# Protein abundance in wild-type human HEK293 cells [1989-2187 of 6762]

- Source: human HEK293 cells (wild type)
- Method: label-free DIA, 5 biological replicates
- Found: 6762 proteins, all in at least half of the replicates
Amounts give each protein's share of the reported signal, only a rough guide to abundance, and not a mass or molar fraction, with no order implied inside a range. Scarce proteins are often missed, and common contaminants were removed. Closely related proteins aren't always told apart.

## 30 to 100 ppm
ABHD10 (Palmitoyl-protein thioesterase ABHD10, mitochondrial); ACADVL (Very long-chain specific acyl-CoA dehydrogenase, mitochondrial); ACOT9 (Acyl-coenzyme A thioesterase 9, mitochondrial); ADD3 (Gamma-adducin); ADK (Adenosine kinase); AGL (Glycogen debranching enzyme); AGPAT1 (1-acyl-sn-glycerol-3-phosphate acyltransferase alpha); AHCYL1 (S-adenosylhomocysteine hydrolase-like protein 1); AKAP8L (A-kinase anchor protein 8-like); ALG5 (Dolichyl-phosphate beta-glucosyltransferase); ANXA11 (Annexin A11).
AP1M1 (AP-1 complex subunit mu-1); AP2A2 (AP-2 complex subunit alpha-2); AP3D1 (AP-3 complex subunit delta-1); AP3S1 (AP-3 complex subunit sigma-1); ARB2A (Cotranscriptional regulator ARB2A); ARL2 (ADP-ribosylation factor-like protein 2); ATAD3B (ATPase family AAA domain-containing protein 3B); ATP6AP2 (Renin receptor); BUB1B (Mitotic checkpoint serine/threonine-protein kinase BUB1 beta); BUD31 (Protein BUD31 homolog); C19orf53 (Leydig cell tumor 10 kDa protein homolog).
CD320 (CD320 antigen); CD59 (CD59 glycoprotein); CEBPZ (CCAAT/enhancer-binding protein zeta); CERS2 (Ceramide synthase 2); CFAP20 (Cilia- and flagella-associated protein 20); CFDP1 (Craniofacial development protein 1); CHID1 (Chitinase domain-containing protein 1); CHLSN (Protein cholesin); CHMP2A (Charged multivesicular body protein 2a); CHRAC1 (Chromatin accessibility complex protein 1); CHTOP (Chromatin target of PRMT1 protein).
CKS1B (Cyclin-dependent kinases regulatory subunit 1); CLCC1 (Chloride channel CLIC-like protein 1); CMC2 (COX assembly mitochondrial protein 2 homolog); COIL (Coilin); COPS5 (COP9 signalosome complex subunit 5); COPS7B (COP9 signalosome complex subunit 7b); COQ8A (Atypical kinase COQ8A, mitochondrial); COTL1 (Coactosin-like protein); CUTC (Copper homeostasis protein cutC homolog); DCAF13 (DDB1- and CUL4-associated factor 13); DDX51 (ATP-dependent RNA helicase DDX51).
DHCR24 (Delta(24)-sterol reductase); DHX8 (ATP-dependent RNA helicase DHX8); DIMT1 (Dimethyladenosine transferase); DNAJC11 (DnaJ homolog subfamily C member 11); DRAP1 (Dr1-associated corepressor); DUSP12 (Dual specificity protein phosphatase 12); ECD (Protein ecdysoneless homolog); ECHDC1 (Ethylmalonyl-CoA decarboxylase); EIF4EBP1 (Eukaryotic translation initiation factor 4E-binding protein 1); ESS2 (Splicing factor ESS-2 homolog); FAM136A (Protein FAM136A).
FASTKD2 (FAST kinase domain-containing protein 2, mitochondrial); FECH (Ferrochelatase, mitochondrial); FIS1 (Mitochondrial fission 1 protein); GEMIN4 (Gem-associated protein 4); GFPT1 (Glutamine--fructose-6-phosphate aminotransferase [isomerizing] 1); GNA13 (Guanine nucleotide-binding protein subunit alpha-13); GOLGA2 (Golgin subfamily A member 2); GOLPH3 (Golgi phosphoprotein 3); GPD2 (Glycerol-3-phosphate dehydrogenase, mitochondrial); GPHN (Gephyrin); GSTM3 (Glutathione S-transferase Mu 3).
GTPBP10 (GTP-binding protein 10); GYS1 (Glycogen [starch] synthase, muscle); HGS (Hepatocyte growth factor-regulated tyrosine kinase substrate); HNRNPLL (Heterogeneous nuclear ribonucleoprotein L-like); HSDL2 (Hydroxysteroid dehydrogenase-like protein 2); IDH1 (Isocitrate dehydrogenase [NADP] cytoplasmic); IMP4 (U3 small nucleolar ribonucleoprotein protein IMP4); INA (Alpha-internexin); INCENP (Inner centromere protein); IPO9 (Importin-9); ITPR3 (Inositol 1,4,5-trisphosphate-gated calcium channel ITPR3).
KGD4 (Alpha-ketoglutarate dehydrogenase component 4); LAMC1 (Laminin subunit gamma-1); LARS2 (Leucine--tRNA ligase, mitochondrial); LGALS3BP (Galectin-3-binding protein); LRRC41 (Leucine-rich repeat-containing protein 41); LSM1 (U6 snRNA-associated Sm-like protein LSm1); LSS (Lanosterol synthase); MAGT1 (Dolichyl-diphosphooligosaccharide--protein glycosyltransferase subunit MAGT1); MAP2K1 (Dual specificity mitogen-activated protein kinase kinase 1); MED27 (Mediator of RNA polymerase II transcription subunit 27); MEPCE (7SK snRNA methylphosphate capping enzyme).
METAP2 (Methionine aminopeptidase 2); METTL1 (tRNA (guanine-N(7)-)-methyltransferase); MIPEP (Mitochondrial intermediate peptidase); MLF2 (Myeloid leukemia factor 2); MMUT (Methylmalonyl-CoA mutase, mitochondrial); MOXD1 (DBH-like monooxygenase protein 1); MRPL13 (Large ribosomal subunit protein uL13m); MRPL3 (Large ribosomal subunit protein uL3m); MRPL46 (Large ribosomal subunit protein mL46); MRPS24 (Small ribosomal subunit protein uS3m); MRPS5 (Small ribosomal subunit protein uS5m).
MRPS6 (Small ribosomal subunit protein bS6m); MYO1D (Unconventional myosin-Id); NIPBL (Nipped-B-like protein); NOB1 (RNA-binding protein NOB1); NOL11 (Nucleolar protein 11); NOL6 (Nucleolar protein 6); NOL7 (U3 small nucleolar RNA-associated protein NOL7); NOP10 (H/ACA ribonucleoprotein complex subunit 3); NOP14 (Nucleolar protein 14); NRDC (Nardilysin); NSL1 (Kinetochore-associated protein NSL1 homolog).
OGFOD1 (Prolyl 3-hydroxylase OGFOD1); OGT (UDP-N-acetylglucosamine--peptide N-acetylglucosaminyltransferase 110 kDa subunit); PAK4 (Serine/threonine-protein kinase PAK 4); PALLD (Palladin); PAPOLA (Poly(A) polymerase alpha); PCID2 (PCI domain-containing protein 2); PCYOX1 (Prenylcysteine oxidase 1); PDCL3 (Phosducin-like protein 3); PDHX (Pyruvate dehydrogenase protein X component, mitochondrial); PDLIM3 (PDZ and LIM domain protein 3); PIGT (GPI-anchor transamidase component PIGT).
PLPBP (Pyridoxal phosphate homeostasis protein); POFUT1 (GDP-fucose protein O-fucosyltransferase 1); POLA2 (DNA polymerase alpha subunit B); PON2 (Serum paraoxonase/arylesterase 2); PPID (Peptidyl-prolyl cis-trans isomerase D); PPIG (Peptidyl-prolyl cis-trans isomerase G); PPIL4 (Peptidyl-prolyl cis-trans isomerase-like 4); PPP2R5D (Serine/threonine-protein phosphatase 2A 56 kDa regulatory subunit delta isoform); PPP4R2 (Serine/threonine-protein phosphatase 4 regulatory subunit 2); PPT2 (Lysosomal thioesterase PPT2); PRMT3 (Protein arginine N-methyltransferase 3).
PRPF38B (Pre-mRNA-splicing factor 38B); PSME2 (Proteasome activator complex subunit 2); PTPN11 (Tyrosine-protein phosphatase non-receptor type 11); PTRH2 (Peptidyl-tRNA hydrolase 2, mitochondrial); PUS7 (Pseudouridylate synthase 7 homolog); PVR (Poliovirus receptor); RAB13 (Ras-related protein Rab-13); RAB29 (Ras-related protein Rab-7L1); RAB4A (Ras-related protein Rab-4A); RAI14 (Ankycorbin); RAP2B (Ras-related protein Rap-2b).
RBFOX2 (RNA binding protein fox-1 homolog 2); RCOR1 (REST corepressor 1); RDH13 (Retinol dehydrogenase 13); RELA (Transcription factor p65); RER1 (Protein RER1); RFT1 (Man(5)GlcNAc(2)-PP-dolichol translocation protein RFT1); RHOT2 (Mitochondrial Rho GTPase 2); RIDA (2-iminobutanoate/2-iminopropanoate deaminase); RNF114 (E3 ubiquitin-protein ligase RNF114); RPF1 (Ribosome production factor 1); SART3 (Spliceosome associated factor 3, U4/U6 recycling protein).
SBDS (Ribosome maturation protein SBDS); SEC23A (Protein transport protein Sec23A); SH3GLB1 (Endophilin-B1); SIGMAR1 (Sigma non-opioid intracellular receptor 1); SLC25A4 (ADP/ATP translocase 1); SMNDC1 (Survival of motor neuron-related-splicing factor 30); SMPD4 (Sphingomyelin phosphodiesterase 4); SNX12 (Sorting nexin-12); SNX27 (Sorting nexin-27); SNX5 (Sorting nexin-5); SPAG9 (C-Jun-amino-terminal kinase-interacting protein 4).
SPEN (Msx2-interacting protein); SPOUT1 (28S rRNA (uridine-N(3))-methyltransferase); SRP72 (Signal recognition particle subunit SRP72); STARD3NL (STARD3 N-terminal-like protein); SUGP2 (SURP and G-patch domain-containing protein 2); SUN2 (SUN domain-containing protein 2); TBC1D4 (TBC1 domain family member 4); TBCD (Tubulin-specific chaperone D); THOC1 (THO complex subunit 1); TIMM29 (Mitochondrial import inner membrane translocase subunit Tim29); TM9SF4 (Transmembrane 9 superfamily member 4).
TMEM70 (Transmembrane protein 70, mitochondrial); TMX3 (Protein disulfide-isomerase TMX3); TOMM22 (Mitochondrial import receptor subunit TOM22 homolog); TOMM34 (Mitochondrial import receptor subunit TOM34); TPM3 (Tropomyosin alpha-3 chain); TRIM25 (E3 ubiquitin/ISG15 ligase TRIM25); TSG101 (Tumor susceptibility gene 101 protein); TUBGCP2 (Gamma-tubulin complex component 2); TWF2 (Twinfilin-2); UBE2E2 (Ubiquitin-conjugating enzyme E2 E2); UBE2G2 (Ubiquitin-conjugating enzyme E2 G2).
UBQLN1 (Ubiquilin-1); UGGT1 (UDP-glucose:glycoprotein glucosyltransferase 1); UQCR10 (Cytochrome b-c1 complex subunit 9); UQCRB (Cytochrome b-c1 complex subunit 7); UTP15 (U3 small nucleolar RNA-associated protein 15 homolog); VTA1 (Vacuolar protein sorting-associated protein VTA1 homolog); WASHC2A (WASH complex subunit 2A); WDR5 (WD repeat-containing protein 5); WDR82 (WD repeat-containing protein 82); XAB2 (Pre-mRNA-splicing factor SYF1); YY1 (Transcriptional repressor protein YY1).
ZMYND8 (MYND-type zinc finger-containing chromatin reader ZMYND8).